Title: HOOK2 (Hook microtubule tethering protein 2) in Sus scrofa

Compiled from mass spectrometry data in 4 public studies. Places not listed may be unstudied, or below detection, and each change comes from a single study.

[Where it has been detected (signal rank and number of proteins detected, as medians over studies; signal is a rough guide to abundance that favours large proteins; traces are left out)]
cecum | no. 1500 of 3500 (1 study)
pancreas | no. 3500 of 6500 (2 studies, 2900 to 4100)
pancreatic ductal organoids | no. 4100 of 8300 (1 study)